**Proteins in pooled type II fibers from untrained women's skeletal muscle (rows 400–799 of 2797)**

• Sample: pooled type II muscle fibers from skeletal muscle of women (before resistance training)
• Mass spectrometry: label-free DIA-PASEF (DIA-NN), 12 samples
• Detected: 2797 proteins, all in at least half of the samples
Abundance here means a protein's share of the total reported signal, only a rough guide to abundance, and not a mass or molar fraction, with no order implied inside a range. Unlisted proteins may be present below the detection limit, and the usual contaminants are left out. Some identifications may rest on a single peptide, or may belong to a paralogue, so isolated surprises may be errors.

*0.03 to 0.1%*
• ADSS1 (Adenylosuccinate synthetase isozyme 1)
• ALDH2 (Aldehyde dehydrogenase, mitochondrial)
• ASPA (Aspartoacylase)
• CACNA2D1 (Voltage-dependent calcium channel subunit alpha-2/delta-1)
• CFL1 (Cofilin-1)
• COX7C (Cytochrome c oxidase subunit 7C, mitochondrial)
• CYLD (Ubiquitin carboxyl-terminal hydrolase CYLD)
• DGLUCY (D-glutamate cyclase, mitochondrial)
• GPD1L (Glycerol-3-phosphate dehydrogenase 1-like protein)
• HIBCH (3-hydroxyisobutyryl-CoA hydrolase, mitochondrial)
• IDH1 (Isocitrate dehydrogenase [NADP] cytoplasmic)
• MPI (Mannose-6-phosphate isomerase)
• MT-ATP6 (ATP synthase F(0) complex subunit a)
• MT-CO1 (Cytochrome c oxidase subunit 1)
• MUSTN1 (Musculoskeletal embryonic nuclear protein 1)
• NDUFB8 (NADH dehydrogenase [ubiquinone] 1 beta subcomplex subunit 8, mitochondrial)
• PRKACA (cAMP-dependent protein kinase catalytic subunit alpha)
• PSMA6 (Proteasome subunit alpha type-6)
• PURA (Transcriptional activator protein Pur-alpha)
• SERPINA3 (Alpha-1-antichymotrypsin)
• SLC4A1 (Band 3 anion transport protein)
• SMTNL1 (Smoothelin-like protein 1)
• TUBB2B (Tubulin beta-2B chain)
• VAPA (Vesicle-associated membrane protein-associated protein A)
• VCP (Transitional endoplasmic reticulum ATPase)
• YWHAZ (14-3-3 protein zeta/delta)

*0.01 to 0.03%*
• A2M (Alpha-2-macroglobulin)
• ABCF1 (ATP-binding cassette sub-family F member 1)
• ABLIM2 (Actin-binding LIM protein 2)
• ACAA2 (3-ketoacyl-CoA thiolase, mitochondrial)
• ACO1 (Cytoplasmic aconitate hydratase)
• ACTC1 (Actin, alpha cardiac muscle 1)
• ACTN1 (Alpha-actinin-1)
• ACTR1A (Alpha-centractin)
• ACY1 (Aminoacylase-1)
• ADH5 (Alcohol dehydrogenase class-3)
• ADHFE1 (Hydroxyacid-oxoacid transhydrogenase, mitochondrial)
• ADIPOQ (Adiponectin)
• AFG3L2 (Mitochondrial inner membrane m-AAA protease component AFG3L2)
• AHCY (Adenosylhomocysteinase)
• AHSG (Alpha-2-HS-glycoprotein)
• AIFM1 (Apoptosis-inducing factor 1, mitochondrial)
• AIMP2 (Aminoacyl tRNA synthase complex-interacting multifunctional protein 2)
• AK2 (Adenylate kinase 2, mitochondrial)
• AK3 (GTP:AMP phosphotransferase AK3, mitochondrial)
• AKR7A2 (Aflatoxin B1 aldehyde reductase member 2)
• ALDH1B1 (Aldehyde dehydrogenase X, mitochondrial)
• ALDH5A1 (Succinate-semialdehyde dehydrogenase, mitochondrial)
• ALDOC (Fructose-bisphosphate aldolase C)
• ANXA11 (Annexin A11)
• ANXA3 (Annexin A3)
• AOC3 (Amine oxidase [copper-containing] 3)
• APEH (Acylamino-acid-releasing enzyme)
• APOA2 (Apolipoprotein A-II)
• APOA4 (Apolipoprotein A-IV)
• APOB (Apolipoprotein B-100)
• APOH (Beta-2-glycoprotein 1)
• ARF1 (ADP-ribosylation factor 1)
• ARL6IP5 (PRA1 family protein 3)
• ARL8B (ADP-ribosylation factor-like protein 8B)
• ATIC (Bifunctional purine biosynthesis protein ATIC)
• ATP1A2 (Sodium/potassium-transporting ATPase subunit alpha-2)
• ATP1B1 (Sodium/potassium-transporting ATPase subunit beta-1)
• ATP2A2 (Sarcoplasmic/endoplasmic reticulum calcium ATPase 2)
• ATP5MG (ATP synthase F(0) complex subunit g, mitochondrial)
• ATRN (Attractin)
• AZGP1 (Zinc-alpha-2-glycoprotein)
• BCL2L13 (Bcl-2-like protein 13)
• BZW2 (eIF5-mimic protein 1)
• C3 (Complement C3)
• CAB39 (Calcium-binding protein 39)
• CACNA1S (Voltage-dependent L-type calcium channel subunit alpha-1S)
• CACNG1 (Voltage-dependent calcium channel gamma-1 subunit)
• CALR (Calreticulin)
• CAND2 (Cullin-associated NEDD8-dissociated protein 2)
• CANX (Calnexin)
• CAP2 (Adenylyl cyclase-associated protein 2)
• CAPN1 (Calpain-1 catalytic subunit)
• CAPN2 (Calpain-2 catalytic subunit)
• CAPN3 (Calpain-3)
• CAPRIN1 (Caprin-1)
• CARD19 (Caspase recruitment domain-containing protein 19)
• CAV1 (Caveolin-1)
• CAVIN1 (Caveolae-associated protein 1)
• CCT2 (T-complex protein 1 subunit beta)
• CCT3 (T-complex protein 1 subunit gamma)
• CCT5 (T-complex protein 1 subunit epsilon)
• CCT7 (T-complex protein 1 subunit eta)
• CCT8 (T-complex protein 1 subunit theta)
• CD36 (Platelet glycoprotein 4)
• CDC42 (Cell division control protein 42 homolog)
• CDH13 (Cadherin-13)
• CHCHD3 (MICOS complex subunit MIC19)
• CIRBP (Cold-inducible RNA-binding protein)
• CISD2 (CDGSH iron-sulfur domain-containing protein 2)
• CLTC (Clathrin heavy chain 1)
• COL15A1 (Collagen alpha-1(XV) chain)
• COL4A1 (Collagen alpha-1(IV) chain)
• COL4A2 (Collagen alpha-2(IV) chain)
• COL6A2 (Collagen alpha-2(VI) chain)
• COMT (Catechol O-methyltransferase)
• COPS2 (COP9 signalosome complex subunit 2)
• COPS3 (COP9 signalosome complex subunit 3)
• COPS4 (COP9 signalosome complex subunit 4)
• COPS5 (COP9 signalosome complex subunit 5)
• COPS7A (COP9 signalosome complex subunit 7a)
• COQ5 (2-methoxy-6-polyprenyl-1,4-benzoquinol methylase, mitochondrial)
• COQ6 (Ubiquinone biosynthesis monooxygenase COQ6, mitochondrial)
• CORO6 (Coronin-6)
• COX7A2 (Cytochrome c oxidase subunit 7A2, mitochondrial)
• CPT2 (Carnitine O-palmitoyltransferase 2, mitochondrial)
• CRYZ (Quinone oxidoreductase)
• CUL3 (Cullin-3)
• CUTA (Protein CutA)
• CUTC (Copper homeostasis protein cutC homolog)
• CYB5R1 (NADH-cytochrome b5 reductase 1)
• DCTN2 (Dynactin subunit 2)
• DCUN1D1 (DCN1-like protein 1)
• DDB1 (DNA damage-binding protein 1)
• DDOST (Dolichyl-diphosphooligosaccharide--protein glycosyltransferase 48 kDa subunit)
• DDX1 (ATP-dependent RNA helicase DDX1)
• DDX39B (Spliceosome RNA helicase DDX39B)
• DDX3Y (ATP-dependent RNA helicase DDX3Y)
• DHRS7 (Dehydrogenase/reductase SDR family member 7)
• DIABLO (Diablo IAP-binding mitochondrial protein)
• DMD (Dystrophin)
• DNAH10 (Dynein axonemal heavy chain 10)
• DNAJA2 (DnaJ homolog subfamily A member 2)
• DNAJB4 (DnaJ homolog subfamily B member 4)
• DNM1L (Dynamin-1-like protein)
• DNPEP (Aspartyl aminopeptidase)
• DPYSL2 (Dihydropyrimidinase-related protein 2)
• DUSP29 (Dual specificity phosphatase 29)
• DYNC1H1 (Cytoplasmic dynein 1 heavy chain 1)
• EARS2 (Nondiscriminating glutamyl-tRNA synthetase EARS2, mitochondrial)
• ECHDC3 (Enoyl-CoA hydratase domain-containing protein 3, mitochondrial)
• ECI2 (Enoyl-CoA delta isomerase 2)
• ECPAS (Proteasome adapter and scaffold protein ECM29)
• EEF1A1 (Elongation factor 1-alpha 1)
• EEF1B2 (Elongation factor 1-beta)
• EHD2 (EH domain-containing protein 2)
• EIF1 (Eukaryotic translation initiation factor 1)
• EIF2B2 (Translation initiation factor eIF2B subunit beta)
• EIF2S3 (Eukaryotic translation initiation factor 2 subunit 3)
• EIF3K (Eukaryotic translation initiation factor 3 subunit K)
• EIF3L (Eukaryotic translation initiation factor 3 subunit L)
• EIF4A2 (Eukaryotic initiation factor 4A-II)
• EIF5 (Eukaryotic translation initiation factor 5)
• EIF6 (Eukaryotic translation initiation factor 6)
• ELOC (Elongin-C)
• ENDOD1 (Endonuclease domain-containing 1 protein)
• EPM2A (Laforin)
• ESYT2 (Extended synaptotagmin-2)
• ETFB (Electron transfer flavoprotein subunit beta)
• ETFDH (Electron transfer flavoprotein-ubiquinone oxidoreductase, mitochondrial)
• FABP5 (Fatty acid-binding protein 5)
• FAM162A (Protein FAM162A)
• FECH (Ferrochelatase, mitochondrial)
• FERMT2 (Fermitin family homolog 2)
• FGA (Fibrinogen alpha chain)
• FGB (Fibrinogen beta chain)
• FGG (Fibrinogen gamma chain)
• FH (Fumarate hydratase, mitochondrial)
• FN3K (Fructosamine-3-kinase)
• FSCN1 (Fascin)
• FYCO1 (FYVE and coiled-coil domain-containing protein 1)
• GAMT (Guanidinoacetate N-methyltransferase)
• GARS1 (Glycine--tRNA ligase)
• GBE1 (1,4-alpha-glucan-branching enzyme)
• GC (Vitamin D-binding protein)
• GGCT (Gamma-glutamylcyclotransferase)
• GNAI2 (Guanine nucleotide-binding protein G(i) subunit alpha-2)
• GPT (Alanine aminotransferase 1)
• GPX1 (Glutathione peroxidase 1)
• GPX4 (Phospholipid hydroperoxide glutathione peroxidase GPX4)
• GRB2 (Growth factor receptor-bound protein 2)
• GRHPR (Glyoxylate reductase/hydroxypyruvate reductase)
• GSN (Gelsolin)
• GSTK1 (Glutathione S-transferase kappa 1)
• H2AC20 (Histone H2A type 2-C)
• H2AC4 (Histone H2A type 1-B/E)
• HBG1 (Hemoglobin subunit gamma-1)
• HDGF (Hepatoma-derived growth factor)
• HHATL (Protein-cysteine N-palmitoyltransferase HHAT-like protein)
• HIBADH (3-hydroxyisobutyrate dehydrogenase, mitochondrial)
• HK1 (Hexokinase-1)
• HLCS (Biotin--protein ligase)
• HMGB1 (High mobility group protein B1)
• HNRNPA1 (Heterogeneous nuclear ribonucleoprotein A1)
• HNRNPK (Heterogeneous nuclear ribonucleoprotein K)
• HNRNPM (Heterogeneous nuclear ribonucleoprotein M)
• HOMER1 (Homer protein homolog 1)
• HPX (Hemopexin)
• HSP90AB4P (Putative heat shock protein HSP 90-beta 4)
• HSP90B1 (Endoplasmin)
• HSPB3 (Heat shock protein beta-3)
• HSPB8 (Heat shock protein beta-8)
• IARS2 (Isoleucine--tRNA ligase, mitochondrial)
• IDH3A (Isocitrate dehydrogenase [NAD] subunit alpha, mitochondrial)
• IDH3B (Isocitrate dehydrogenase [NAD] subunit beta, mitochondrial)
• IDH3G (Isocitrate dehydrogenase [NAD] subunit gamma, mitochondrial)
• IDI2 (Isopentenyl-diphosphate delta-isomerase 2)
• IGKV3-20 (Immunoglobulin kappa variable 3-20)
• IGKV3-7 (Probable non-functional immunoglobulin kappa variable 3-7)
• IMPA1 (Inositol monophosphatase 1)
• IMPDH2 (Inosine-5'-monophosphate dehydrogenase 2)
• INTU (Protein inturned)
• IPO5 (Importin-5)
• ITGB1 (Integrin beta-1)
• JPH2 (Junctophilin-2)
• JUP (Junction plakoglobin)
• KGD4 (Alpha-ketoglutarate dehydrogenase component 4)
• KNG1 (Kininogen-1)
• KPNA3 (Importin subunit alpha-4)
• KPNB1 (Importin subunit beta-1)
• LACTB (Serine beta-lactamase-like protein LACTB, mitochondrial)
• LAMA2 (Laminin subunit alpha-2)
• LAMB1 (Laminin subunit beta-1)
• LAMB2 (Laminin subunit beta-2)
• LAMC1 (Laminin subunit gamma-1)
• LAMTOR5 (Ragulator complex protein LAMTOR5)
• LAP3 (Cytosol aminopeptidase)
• LMAN1 (Protein ERGIC-53)
• LONP1 (Lon protease homolog, mitochondrial)
• LRRC20 (Leucine-rich repeat-containing protein 20)
• LTA4H (Leukotriene A-4 hydrolase)
• LYRM7 (Complex III assembly factor LYRM7)
• LYZ (Lysozyme C)
• MACROH2A1 (Core histone macro-H2A.1)
• MAP2K6 (Dual specificity mitogen-activated protein kinase kinase 6)
• MAP3K20 (Mitogen-activated protein kinase kinase kinase 20)
• MAP4 (Microtubule-associated protein 4)
• MAPK14 (Mitogen-activated protein kinase 14)
• MAPRE2 (Microtubule-associated protein RP/EB family member 2)
• MCM2 (DNA replication licensing factor MCM2)
• MCTS1 (Malignant T-cell-amplified sequence 1)
• ME1 (NADP-dependent malic enzyme)
• MECR (Enoyl-[acyl-carrier-protein] reductase, mitochondrial)
• MGST3 (Glutathione S-transferase 3, mitochondrial)
• MTHFD1 (C-1-tetrahydrofolate synthase, cytoplasmic)
• MTPN (Myotrophin)
• MYH15 (Myosin-15)
• MYH9 (Myosin-9)
• MYL12B (Myosin regulatory light chain 12B)
• MYL4 (Myosin light chain 4)
• MYL6 (Myosin light polypeptide 6)
• MYPN (Myopalladin)
• NACA (Nascent polypeptide-associated complex subunit alpha, muscle-specific form)
• NAP1L1 (Nucleosome assembly protein 1-like 1)
• NAPA (Alpha-soluble NSF attachment protein)
• NARS1 (Asparagine--tRNA ligase, cytoplasmic)
• NDUFA2 (NADH dehydrogenase [ubiquinone] 1 alpha subcomplex subunit 2)
• NDUFA6 (NADH dehydrogenase [ubiquinone] 1 alpha subcomplex subunit 6)
• NDUFB1 (NADH dehydrogenase [ubiquinone] 1 beta subcomplex subunit 1)
• NDUFB7 (NADH dehydrogenase [ubiquinone] 1 beta subcomplex subunit 7)
• NDUFC2 (NADH dehydrogenase [ubiquinone] 1 subunit C2)
• NDUFS2 (NADH dehydrogenase [ubiquinone] iron-sulfur protein 2, mitochondrial)
• NDUFS6 (NADH dehydrogenase [ubiquinone] iron-sulfur protein 6, mitochondrial)
• NDUFV3 (NADH dehydrogenase [ubiquinone] flavoprotein 3, mitochondrial)
• NID1 (Nidogen-1)
• NID2 (Nidogen-2)
• NIPSNAP3B (Protein NipSnap homolog 3B)
• NLRX1 (NLR family member X1)
• NOL3 (Nucleolar protein 3)
• NPEPL1 (Probable aminopeptidase NPEPL1)
• NPM1 (Nucleophosmin)
• NQO2 (Ribosyldihydronicotinamide dehydrogenase [quinone])
• NT5C1A (Cytosolic 5'-nucleotidase 1A)
• NTMT1 (N-terminal Xaa-Pro-Lys N-methyltransferase 1)
• OCIAD1 (OCIA domain-containing protein 1)
• OLA1 (Obg-like ATPase 1)
• ORM2 (Alpha-1-acid glycoprotein 2)
• OTUB1 (Ubiquitin thioesterase OTUB1)
• OXSR1 (Serine/threonine-protein kinase OSR1)
• PAFAH1B2 (Platelet-activating factor acetylhydrolase IB subunit alpha2)
• PBXIP1 (Pre-B-cell leukemia transcription factor-interacting protein 1)
• PCBD1 (Pterin-4-alpha-carbinolamine dehydratase)
• PCBP1 (Poly(rC)-binding protein 1)
• PCYOX1 (Prenylcysteine oxidase 1)
• PCYT2 (Ethanolamine-phosphate cytidylyltransferase)
• PDCD6IP (Programmed cell death 6-interacting protein)
• PDHX (Pyruvate dehydrogenase protein X component, mitochondrial)
• PDIA3 (Protein disulfide-isomerase A3)
• PERM1 (PGC-1 and ERR-induced regulator in muscle protein 1)
• PFDN6 (Prefoldin subunit 6)
• PFN2 (Profilin-2)
• PGAM1 (Phosphoglycerate mutase 1)
• PGP (Glycerol-3-phosphate phosphatase)
• PGRMC2 (Membrane-associated progesterone receptor component 2)
• PHAX (Phosphorylated adapter RNA export protein)
• PHIP (PH-interacting protein)
• PHKA1 (Phosphorylase b kinase regulatory subunit alpha, skeletal muscle isoform)
• PHKB (Phosphorylase b kinase regulatory subunit beta)
• PITRM1 (Presequence protease, mitochondrial)
• PLCD4 (1-phosphatidylinositol 4,5-bisphosphate phosphodiesterase delta-4)
• PLIN3 (Perilipin-3)
• POTEF (POTE ankyrin domain family member F)
• POTEI (POTE ankyrin domain family member I)
• PPA1 (Inorganic pyrophosphatase)
• PPA2 (Inorganic pyrophosphatase 2, mitochondrial)
• PPFIA4 (Liprin-alpha-4)
• PPIB (Peptidyl-prolyl cis-trans isomerase B)
• PPIF (Peptidyl-prolyl cis-trans isomerase F, mitochondrial)
• PPP1CB (Serine/threonine-protein phosphatase PP1-beta catalytic subunit)
• PPP2CB (Serine/threonine-protein phosphatase 2A catalytic subunit beta isoform)
• PPP3CB (Serine/threonine-protein phosphatase 2B catalytic subunit beta isoform)
• PPP5C (Serine/threonine-protein phosphatase 5)
• PRKAA2 (5'-AMP-activated protein kinase catalytic subunit alpha-2)
• PRKAB2 (5'-AMP-activated protein kinase subunit beta-2)
• PRKAR2A (cAMP-dependent protein kinase type II-alpha regulatory subunit)
• PSAP (Prosaposin)
• PSMA3 (Proteasome subunit alpha type-3)
• PSMA4 (Proteasome subunit alpha type-4)
• PSMB2 (Proteasome subunit beta type-2)
• PSMB5 (Proteasome subunit beta type-5)
• PSMB6 (Proteasome subunit beta type-6)
• PSMC3 (26S proteasome regulatory subunit 6A)
• PSMC4 (26S proteasome regulatory subunit 6B)
• PSMD13 (26S proteasome non-ATPase regulatory subunit 13)
• PSMD4 (26S proteasome non-ATPase regulatory subunit 4)
• PSMD8 (26S proteasome non-ATPase regulatory subunit 8)
• PSME1 (Proteasome activator complex subunit 1)
• PSME2 (Proteasome activator complex subunit 2)
• PTBP1 (Polypyrimidine tract-binding protein 1)
• PTGES3 (Prostaglandin E synthase 3)
• QARS1 (Glutamine--tRNA ligase)
• QDPR (Dihydropteridine reductase)
• RAB10 (Ras-related protein Rab-10)
• RAB7A (Ras-related protein Rab-7a)
• RABGAP1 (Rab GTPase-activating protein 1)
• RACK1 (Small ribosomal subunit protein RACK1)
• RAN (GTP-binding nuclear protein Ran)
• RBKS (Ribokinase)
• RHOA (Transforming protein RhoA)
• RPL27A (Large ribosomal subunit protein uL15)
• RPL9 (Large ribosomal subunit protein uL6)
• RPLP0 (Large ribosomal subunit protein uL10)
• RPLP1 (Large ribosomal subunit protein P1)
• RPN1 (Dolichyl-diphosphooligosaccharide--protein glycosyltransferase subunit 1)
• RPS18 (Small ribosomal subunit protein uS13)
• RPS21 (Small ribosomal subunit protein eS21)
• RPS28 (Small ribosomal subunit protein eS28)
• RPS6KA5 (Ribosomal protein S6 kinase alpha-5)
• RTCA (RNA 3'-terminal phosphate cyclase)
• S100A10 (Protein S100-A10)
• S100A13 (Protein S100-A13)
• S100A8 (Protein S100-A8)
• SAR1A (Small COPII coat GTPase SAR1A)
• SCO1 (Protein SCO1 homolog, mitochondrial)
• SERPINB1 (Leukocyte elastase inhibitor)
• SERPINB6 (Serpin B6)
• SERPINC1 (Antithrombin-III)
• SGCB (Beta-sarcoglycan)
• SGCG (Gamma-sarcoglycan)
• SIGLEC1 (Sialoadhesin)
• SMTNL2 (Smoothelin-like protein 2)
• SNTA1 (Alpha-1-syntrophin)
• SORBS1 (Sorbin and SH3 domain-containing protein 1)
• SPTB (Spectrin beta chain, erythrocytic)
• ST13 (Hsc70-interacting protein)
• STAC3 (SH3 and cysteine-rich domain-containing protein 3)
• STRAP (Serine-threonine kinase receptor-associated protein)
• SUCLG2 (Succinate--CoA ligase [GDP-forming] subunit beta, mitochondrial)
• SUN2 (SUN domain-containing protein 2)
• SYNCRIP (Heterogeneous nuclear ribonucleoprotein Q)
• SYNPO (Synaptopodin)
• SYNPO2L (Synaptopodin 2-like protein)
• TBC1D15 (TBC1 domain family member 15)
• TIMM8A (Mitochondrial import inner membrane translocase subunit Tim8 A)
• TMEM11 (Transmembrane protein 11, mitochondrial)
• TMEM126A (Transmembrane protein 126A)
• TMX4 (Thioredoxin-related transmembrane protein 4)
• TNNI1 (Troponin I, slow skeletal muscle)
• TNNT1 (Troponin T, slow skeletal muscle)
• TOLLIP (Toll-interacting protein)
• TPP1 (Tripeptidyl-peptidase 1)
• TPP2 (Tripeptidyl-peptidase 2)
• TPSB2 (Tryptase beta-2)
• TST (Thiosulfate sulfurtransferase)
• TTR (Transthyretin)
• TUBA1B (Tubulin alpha-1B chain)
• TUBA8 (Tubulin alpha-8 chain)
• TWF2 (Twinfilin-2)
• TXLNB (Beta-taxilin)
• TXN2 (Thioredoxin, mitochondrial)
• TXNL1 (Thioredoxin-like protein 1)
• UBE2G1 (Ubiquitin-conjugating enzyme E2 G1)
• UBE2L3 (Ubiquitin-conjugating enzyme E2 L3)
• UBE2V2 (Ubiquitin-conjugating enzyme E2 variant 2)
• UBXN1 (UBX domain-containing protein 1)
• UCHL3 (Ubiquitin carboxyl-terminal hydrolase isozyme L3)
• UNC45B (Protein unc-45 homolog B)
• USP14 (Ubiquitin carboxyl-terminal hydrolase 14)
• USP15 (Ubiquitin carboxyl-terminal hydrolase 15)
• USP48 (Ubiquitin carboxyl-terminal hydrolase 48)
• UTRN (Utrophin)
• VCL (Vinculin)
• WARS1 (Tryptophan--tRNA ligase, cytoplasmic)
• YBX3 (Y-box-binding protein 3)
• ZC3H8 (Zinc finger CCCH domain-containing protein 8)